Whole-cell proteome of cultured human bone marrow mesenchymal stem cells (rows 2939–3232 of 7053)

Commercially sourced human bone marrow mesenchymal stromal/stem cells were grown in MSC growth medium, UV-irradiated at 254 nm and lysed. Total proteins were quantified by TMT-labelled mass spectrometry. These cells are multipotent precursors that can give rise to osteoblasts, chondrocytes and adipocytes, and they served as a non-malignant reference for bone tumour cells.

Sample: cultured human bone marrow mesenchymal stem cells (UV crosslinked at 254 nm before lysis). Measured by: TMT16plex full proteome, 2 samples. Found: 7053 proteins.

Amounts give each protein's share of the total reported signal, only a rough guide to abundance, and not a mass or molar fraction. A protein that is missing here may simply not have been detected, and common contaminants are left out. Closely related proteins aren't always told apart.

2939. MRPL13 | 80 ppm
2940. LXN | 80 ppm
2941. PON2 | 80 ppm
2942. FOXK1 | 80 ppm
2943. DDA1 | 80 ppm
2944. SPATS2 | 80 ppm
2945. PGRMC2 | 80 ppm
2946. PKD2 | 80 ppm
2947. SMG9 | 79 ppm
2948. SEPT8 | 79 ppm
2949. NEGR1 | 79 ppm
2950. DDX55 | 79 ppm
2951. RPS6KA4 | 79 ppm
2952. VPS35L | 79 ppm, found in 1 of 2
2953. CWC27 | 79 ppm
2954. SHCBP1 | 79 ppm
2955. OGFR | 79 ppm
2956. MFN2 | 79 ppm
2957. XIAP | 79 ppm
2958. SNTB1 | 79 ppm
2959. GPAA1 | 79 ppm
2960. ZFP64 | 79 ppm
2961. PRMT7 | 79 ppm
2962. ATP5PD | 79 ppm
2963. MRRF | 79 ppm
2964. SYNE3 | 79 ppm
2965. PDPR | 79 ppm
2966. PRAF2 | 79 ppm
2967. PSMG2 | 79 ppm
2968. CRYBG3 | 79 ppm
2969. PPIE | 79 ppm
2970. CDK12 | 78 ppm
2971. B4GALT1 | 78 ppm
2972. NIPSNAP2 | 78 ppm
2973. NOL8 | 78 ppm
2974. DNAH5 | 78 ppm
2975. EPN2 | 78 ppm
2976. GET4 | 78 ppm
2977. UBXN4 | 78 ppm
2978. TTC9C | 78 ppm
2979. PPM1F | 78 ppm
2980. UQCRQ | 78 ppm
2981. MRPS18B | 78 ppm
2982. TBC1D10B | 78 ppm
2983. PRIM2 | 78 ppm
2984. PIP4K2A | 78 ppm
2985. YIPF5 | 78 ppm
2986. YEATS2 | 78 ppm
2987. ATP5F1E | 78 ppm
2988. CHD1L | 78 ppm
2989. GNG5 | 78 ppm
2990. AP3S1 | 78 ppm
2991. TFPI2 | 78 ppm
2992. STAM | 78 ppm
2993. AKAP8 | 78 ppm
2994. BECN1 | 78 ppm
2995. TMSB4X | 78 ppm
2996. MRPL46 | 77 ppm
2997. DUS3L | 77 ppm
2998. DIAPH3 | 77 ppm
2999. CSGALNACT2 | 77 ppm
3000. CALCOCO2 | 77 ppm
3001. MPZL1 | 77 ppm
3002. ISOC1 | 77 ppm
3003. CAV2 | 77 ppm
3004. IGBP1 | 77 ppm
3005. ISG15 | 77 ppm
3006. TNFAIP8L3 | 77 ppm
3007. BCL9L | 77 ppm
3008. LDLRAP1 | 77 ppm
3009. C11orf68 | 77 ppm
3010. TBC1D22A | 77 ppm
3011. ERGIC2 | 77 ppm
3012. WDR45B | 77 ppm
3013. ATP5IF1 | 77 ppm
3014. CORO1A | 77 ppm
3015. IPO8 | 77 ppm
3016. IVNS1ABP | 77 ppm
3017. GLO1 | 77 ppm
3018. EIF3K | 77 ppm
3019. AIFM2 | 77 ppm
3020. N4BP1 | 77 ppm
3021. PRPSAP2 | 77 ppm
3022. PLEKHA2 | 77 ppm
3023. LIN7C | 77 ppm
3024. RIPK1 | 76 ppm
3025. DNAJC25 | 76 ppm
3026. PNKP | 76 ppm
3027. GTF2B | 76 ppm
3028. MYL6 | 76 ppm
3029. INTS2 | 76 ppm
3030. NMI | 76 ppm
3031. BCAS2 | 76 ppm
3032. PPP2R5C | 76 ppm
3033. SLC35B2 | 76 ppm
3034. GPX1 | 76 ppm
3035. POLD3 | 76 ppm
3036. CEP131 | 76 ppm
3037. TIMM50 | 76 ppm
3038. DDX31 | 76 ppm
3039. AP4B1 | 76 ppm
3040. ADPRS | 76 ppm
3041. HSF1 | 76 ppm
3042. ACYP1 | 76 ppm
3043. ANO6 | 76 ppm
3044. MTCH2 | 76 ppm
3045. COPZ2 | 76 ppm
3046. KIAA1217 | 76 ppm
3047. TBC1D8B | 76 ppm
3048. EMSY | 76 ppm
3049. GSPT2 | 76 ppm
3050. S100A10 | 76 ppm
3051. RAB12 | 76 ppm
3052. OSBPL11 | 75 ppm
3053. NSUN4 | 75 ppm
3054. RRM2 | 75 ppm
3055. XXYLT1 | 75 ppm
3056. GNA13 | 75 ppm
3057. TOLLIP | 75 ppm
3058. AARS2 | 75 ppm
3059. SCPEP1 | 75 ppm
3060. EOGT | 75 ppm
3061. TGFBRAP1 | 75 ppm
3062. EXOSC3 | 75 ppm
3063. TM9SF4 | 75 ppm
3064. TXLNG | 75 ppm
3065. INPP5F | 75 ppm
3066. QKI | 75 ppm
3067. SYNRG | 75 ppm
3068. WNT5B | 75 ppm
3069. FAM98B | 75 ppm
3070. LLPH | 75 ppm
3071. MBOAT7 | 75 ppm
3072. F5H5P2 – 2-oxoisovalerate dehydrogenase subunit alpha | 75 ppm
3073. DCN | 75 ppm
3074. STIM1 | 75 ppm
3075. PRNP | 75 ppm
3076. STK25 | 75 ppm
3077. SLC25A6 | 75 ppm
3078. PPIL4 | 75 ppm
3079. USP16 | 74 ppm
3080. TMEM201 | 74 ppm
3081. RABGEF1 | 74 ppm
3082. CSTB | 74 ppm
3083. KIF13A | 74 ppm
3084. TP53RK | 74 ppm
3085. NCBP3 | 74 ppm
3086. DGKA | 74 ppm
3087. DLG5 | 74 ppm
3088. TPX2 | 74 ppm
3089. TRAPPC6B | 74 ppm
3090. GATAD2B | 74 ppm
3091. USP34 | 74 ppm
3092. TXNDC9 | 74 ppm
3093. NOL10 | 74 ppm
3094. PKN1 | 74 ppm
3095. UBR7 | 74 ppm
3096. C19orf53 | 74 ppm
3097. ASF1A | 74 ppm
3098. COPS7A | 74 ppm
3099. PIP4K2C | 73 ppm
3100. LTBP1 | 73 ppm
3101. SMN1 | 73 ppm
3102. ATR | 73 ppm
3103. NELFA | 73 ppm
3104. CNOT2 | 73 ppm
3105. ALMS1 | 73 ppm
3106. LYSMD2 | 73 ppm
3107. SLC33A1 | 73 ppm
3108. RACGAP1 | 73 ppm
3109. SLC25A19 | 73 ppm
3110. C9orf78 | 73 ppm
3111. TRIM5 | 73 ppm
3112. GAR1 | 73 ppm
3113. TMEM87A | 73 ppm
3114. PSMD10 | 73 ppm
3115. RGS10 | 73 ppm
3116. AVEN | 72 ppm
3117. SNRNP40 | 72 ppm
3118. SIRPA | 72 ppm
3119. FANCD2 | 72 ppm
3120. PGM2L1 | 72 ppm
3121. IFIT5 | 72 ppm
3122. ARMT1 | 72 ppm
3123. STX18 | 72 ppm
3124. PIGS | 72 ppm
3125. HACL1 | 72 ppm
3126. FMNL3 | 72 ppm
3127. INTS4 | 72 ppm
3128. ACAA1 | 72 ppm
3129. ETHE1 | 72 ppm
3130. SYAP1 | 72 ppm
3131. SLC16A1 | 72 ppm
3132. SMARCD2 | 72 ppm
3133. MPHOSPH6 | 72 ppm
3134. VPS51 | 72 ppm
3135. TRHDE | 72 ppm
3136. HS1BP3 | 72 ppm
3137. CD59 | 72 ppm
3138. QNG1 | 72 ppm
3139. CAMSAP2 | 72 ppm
3140. ANKS1A | 71 ppm
3141. HMGA2 | 71 ppm
3142. DHX33 | 71 ppm
3143. SNRPD3 | 71 ppm
3144. DNAJC16 | 71 ppm
3145. LAS1L | 71 ppm
3146. ITGA4 | 71 ppm
3147. IPO11 | 71 ppm
3148. XPC | 71 ppm
3149. NUP43 | 71 ppm
3150. COL8A1 | 71 ppm
3151. GNL3L | 71 ppm
3152. STAG1 | 71 ppm
3153. RASAL2 | 71 ppm
3154. DLG1 | 71 ppm
3155. VAV2 | 71 ppm
3156. SNRPC | 71 ppm
3157. ZRANB2 | 71 ppm
3158. PPIL2 | 71 ppm
3159. YRDC | 71 ppm
3160. PHF6 | 71 ppm
3161. A0A0B4J2E5 – Protein LOC102724159 | 71 ppm
3162. CSRP2 | 71 ppm
3163. BAIAP2L1 | 71 ppm
3164. SRFBP1 | 71 ppm
3165. SLIT2 | 71 ppm
3166. FCHSD2 | 71 ppm
3167. SARNP | 71 ppm
3168. FAM65A | 71 ppm
3169. SOAT1 | 71 ppm
3170. COPS7B | 71 ppm
3171. LMAN2L | 71 ppm
3172. APOOL | 71 ppm
3173. RBM34 | 71 ppm
3174. YIF1A | 71 ppm
3175. CHM | 71 ppm
3176. BRCC3 | 71 ppm
3177. ARHGEF12 | 70 ppm
3178. TMA16 | 70 ppm
3179. PHC2 | 70 ppm
3180. CMSS1 | 70 ppm
3181. RBBP7 | 70 ppm
3182. RPS19BP1 | 70 ppm
3183. PPP2R1B | 70 ppm
3184. MAN1A1 | 70 ppm
3185. FARS2 | 70 ppm
3186. TERF2 | 70 ppm
3187. RPRD1A | 70 ppm
3188. PIBF1 | 70 ppm
3189. WFS1 | 70 ppm
3190. TBCC | 70 ppm
3191. ABHD14B | 70 ppm
3192. ARGLU1 | 70 ppm
3193. TAB2 | 70 ppm
3194. MSRA | 70 ppm
3195. PRKCD | 70 ppm
3196. ANKZF1 | 70 ppm
3197. BCL2L13 | 70 ppm
3198. UBR2 | 70 ppm
3199. FNBP4 | 70 ppm
3200. PSMG1 | 70 ppm
3201. KIF1B | 70 ppm
3202. GTF2E1 | 70 ppm
3203. LRSAM1 | 70 ppm
3204. ETFDH | 70 ppm
3205. RIDA | 70 ppm
3206. PYCARD | 69 ppm
3207. CDH13 | 69 ppm
3208. ARID4B | 69 ppm
3209. RNPS1 | 69 ppm
3210. TRAPPC9 | 69 ppm
3211. ZMYM4 | 69 ppm
3212. SPR | 69 ppm
3213. KIF2C | 69 ppm
3214. EPHB2 | 69 ppm
3215. TOR1A | 69 ppm
3216. MAK16 | 69 ppm
3217. RPL31 | 69 ppm
3218. LSM14A | 69 ppm
3219. ATL2 | 69 ppm
3220. DPP8 | 69 ppm
3221. DERA | 69 ppm
3222. GTF3C6 | 69 ppm
3223. PARP9 | 69 ppm
3224. AKT1S1 | 69 ppm
3225. GSK3B | 69 ppm
3226. MECR | 69 ppm
3227. LIPA | 69 ppm
3228. DCTN6 | 68 ppm
3229. ZNF207 | 68 ppm
3230. DIP2A | 68 ppm
3231. VTI1A | 68 ppm
3232. GALNT10 | 68 ppm